VIT_14s0108g01650 mitochondrial processing peptidase in Vitis vinifera [F6H5N5]

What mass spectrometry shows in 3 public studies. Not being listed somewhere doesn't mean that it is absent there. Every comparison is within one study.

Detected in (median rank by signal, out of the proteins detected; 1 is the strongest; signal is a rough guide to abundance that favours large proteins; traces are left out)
leaf petiole (Vitis vinifera with Grapevine red blotch virus) [rank 75 of 4000 (1 study)]
leaf petiole [rank 84 of 3900 (1 study)]
berry skin (Vitis vinifera with Vitis labrusca) [rank 41 of 820 (1 study)]
berry skin [rank 48 of 1000 (1 study)]
berry skin (Vitis vinifera with Vitis berlandieri with Vitis riparia) [rank 62 of 1000 (1 study)]
leaf (Vitis vinifera with Grapevine red blotch virus) [rank 160 of 3000 (1 study)]
leaf [rank 160 of 2900 (1 study)]
young leaf (Vitis vinifera with Grapevine red blotch virus) [rank 210 of 2400 (1 study)]
berry mesocarp [rank 170 of 1400 (1 study)]
young leaf [rank 220 of 2400 (1 study)]

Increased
post-veraison vs veraison, in berry mesocarp of Niagara Rosada grapevine: 1.5× (n=3)